## TNNT2 – Troponin T, cardiac muscle in Homo sapiens [P45379]

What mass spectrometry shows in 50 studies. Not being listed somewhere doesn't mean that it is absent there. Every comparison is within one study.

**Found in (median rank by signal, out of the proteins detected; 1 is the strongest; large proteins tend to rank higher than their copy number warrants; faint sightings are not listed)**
* interventricular septum  rank 11 of 5400 (1 study)
* heart left ventricle  rank 17 of 3100 (5 studies, 13 to 21)
* right atrium  rank 24 of 5200 (2 studies, 22 to 25)
* left ventricle  rank 33 of 5000 (5 studies, 13 to 120)
* right atrial appendage  rank 33 of 3900 (1 study)
* myocardium  rank 28 of 2800 (1 study)
* left atrium  rank 46 of 5300 (1 study)
* cardiac organoids  rank 46 of 5200 (2 studies, 41 to 51)
* iPSC-derived cardiomyocytes  rank 45 of 4600 (8 studies, middle half 23 to 1300)
* heart  rank 40 of 2800 (5 studies, 12 to 140)
* left atrial appendage  rank 44 of 2200 (1 study)
* stem cell-derived cardiomyocyte aggregates  rank 73 of 4000 (1 study)
* cardiac microtissue  rank 84 of 3300 (1 study)
* right ventricle myocardium  rank 79 of 2600 (1 study)
* left ventricle myocardium  rank 83 of 2700 (3 studies, 17 to 100)
* iPSC-derived cardiac cells  rank 180 of 6800 (1 study)
* iPSC-derived cardioids  rank 310 of 4600 (1 study)
* myotubes  rank 370 of 2500 (3 studies, 270 to 1600)
* iPSC-derived myoblasts  rank 850 of 5700 (1 study)
* mitral valve  rank 530 of 1900 (2 studies, 310 to 740)
* myoblasts  rank 1200 of 2000 (1 study)
* skeletal muscle myotubes  rank 2100 of 3600 (1 study)
* VL-17A cells  rank 3400 of 6100 (1 study)

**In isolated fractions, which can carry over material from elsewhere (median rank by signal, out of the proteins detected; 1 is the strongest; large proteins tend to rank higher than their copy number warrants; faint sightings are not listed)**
* iPSC-derived cardiomyocytes, culture medium  rank 150 of 1500 (1 study)
* myotubes, culture medium  rank 240 of 2500 (1 study)

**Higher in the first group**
* day 60 vs day 5 of maturation, wild type, in human iPSC-derived cardiomyocytes: 190× (n=3)
* day 60 vs day 5 of maturation, cTnC D65A mutant, in human iPSC-derived cardiomyocytes: 110× (n=3)
* differentiation day 1 (24 h) vs proliferating myoblasts (day -1), in immortalized human KM155C25 skeletal muscle satellite cells: 1.6× (n=3)
* differentiation day 2 (48 h) vs proliferating myoblasts (day -1), in immortalized human KM155C25 skeletal muscle satellite cells: 3.6× (n=3)
* differentiation day 3 (72 h) vs proliferating myoblasts (day -1), in immortalized human KM155C25 skeletal muscle satellite cells: 6.5× (n=3)
* differentiation day 4 (96 h) vs proliferating myoblasts (day -1), in immortalized human KM155C25 skeletal muscle satellite cells: 7× (n=3)
* differentiation medium vs proliferation medium, in immortalized human skeletal muscle cells (7304.1 line) in differentiation medium vs immortalized human skeletal muscle cells (7304.1 line) in proliferation medium: 7.5× (n=3)
* IGF1 supplementation vs none, day 3 of differentiation, in primary human myotubes differentiated in culture from skeletal muscle myoblasts in serum-free medium: 3.9× (n=4)
* IGF1 supplementation vs none, day 5 of differentiation, in primary human myotubes differentiated in culture from skeletal muscle myoblasts in serum-free medium: 1.6× (n=4)
* day 10 vs day 1 of differentiation, without IGF1, in primary human myotubes differentiated in culture from skeletal muscle myoblasts in serum-free medium: 36× (n=4)
* day 10 vs day 1 of differentiation, with IGF1, in primary human myotubes differentiated in culture from skeletal muscle myoblasts in serum-free medium: 21× (n=4)

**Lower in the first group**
* day 18 vs day 0 of neuronal induction, 2D culture, in human ReNcell neural stem cells differentiated into neurons: 2× (n=2)

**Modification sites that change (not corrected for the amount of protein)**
* K124 ubiquitylation (GlyGly on lysine) (P45379): atrial fibrillation vs sinus rhythm, in left atrial appendage tissue of patients undergoing cardiac valve surgery: 2.2× lower (n=3)
* K134 ubiquitylation (GlyGly on lysine) (P45379): atrial fibrillation vs sinus rhythm, in left atrial appendage tissue of patients undergoing cardiac valve surgery: 2.3× lower (n=3)
* K227 ubiquitylation (GlyGly on lysine) (P45379): atrial fibrillation vs sinus rhythm, in left atrial appendage tissue of patients undergoing cardiac valve surgery: 1.7× lower (n=3)
* K244 ubiquitylation (GlyGly on lysine) (P45379): atrial fibrillation vs sinus rhythm, in left atrial appendage tissue of patients undergoing cardiac valve surgery: 1.7× lower (n=3)
* K74 ubiquitylation (GlyGly on lysine) (P45379): atrial fibrillation vs sinus rhythm, in left atrial appendage tissue of patients undergoing cardiac valve surgery: 1.7× lower (n=3)
* K88 ubiquitylation (GlyGly on lysine) (P45379): atrial fibrillation vs sinus rhythm, in left atrial appendage tissue of patients undergoing cardiac valve surgery: 1.8× lower (n=3)